== Polar metabolites in the heart of sedentary adult female F344 rats ==

Hearts were taken from adult female Fischer 344 rats kept sedentary as controls in an eight-week treadmill endurance training study. Control rats were placed on a stationary treadmill for 15 minutes a day, five days a week. The powdered tissue was analysed for charged polar metabolites by ion-pair reversed-phase liquid chromatography–mass spectrometry in negative ion mode.

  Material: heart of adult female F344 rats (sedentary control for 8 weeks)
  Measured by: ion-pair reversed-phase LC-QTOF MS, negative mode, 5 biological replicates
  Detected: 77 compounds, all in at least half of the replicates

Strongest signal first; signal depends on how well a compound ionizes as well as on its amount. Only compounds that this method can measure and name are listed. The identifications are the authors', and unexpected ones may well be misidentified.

1. ATP
2. Lactic acid
3. Hexose phosphate
4. Glycerol 3-phosphate
5. Glutathione disulfide
6. ADP
7. AMP
8. Taurine
9. Citric acid or Isocitric acid or Citric acid
10. NAD+
11. Fructose 6-phosphate
12. Glutamic acid
13. Leucine or Isoleucine
14. Aspartic acid
15. Leucine
16. UTP
17. UDP-N-acetylglucosamine
18. UDP-glucose
19. Alanine
20. NADH
21. FAD
22. Succinic acid
23. Glutamine
24. Glutathione
25. Phosphocreatine
26. Fructose 1,6-bisphosphate
27. Isoleucine
28. Tyrosine
29. 2-Phosphoglyceric acid or 3-Phosphoglyceric acid
30. Valine
31. UDP
32. Phenylalanine
33. GTP
34. Pantothenic acid
35. Malic acid
36. NADP+
37. Tryptophan
38. UMP
39. Fumaric acid
40. Creatine
41. GMP
42. UDP-glucuronic acid
43. IMP
44. Adenosine
45. Methionine
46. N-Acetylglucosamine 1-phosphate
47. GDP
48. Pentose phosphate
49. Hexose
50. Xanthine
51. Acetyl-CoA
52. Inosine
53. CMP
54. Histidine
55. Erythrose 4-phosphate
56. Glucose
57. Sedoheptulose 7-phosphate
58. Phosphoenolpyruvic acid
59. Ribose 5-phosphate
60. Gluconic acid
61. Hypoxanthine
62. NADPH
63. Dihydroxyacetone phosphate
64. Proline
65. Asparagine
66. Creatinine
67. Ornithine
68. Pyruvic acid
69. Citrulline
70. Arginine
71. 2-Oxoglutaric acid
72. 6-Phosphogluconic acid
73. Phosphoserine
74. Deoxyuridine
75. Acetylphosphate
76. Phenylpyruvic acid
77. Homocysteic acid

Energy metabolites lead the list: ATP, ADP and AMP, lactate, hexose phosphates, glycerol 3-phosphate and citrate, along with the abundant cardiac osmolyte taurine. Glutathione disulfide reads far higher than reduced glutathione, and phosphocreatine sits low relative to ATP, which probably reflects oxidation and breakdown during tissue handling rather than the living heart. Signal depends on how well each compound ionizes, so ranks between different compounds are only approximate.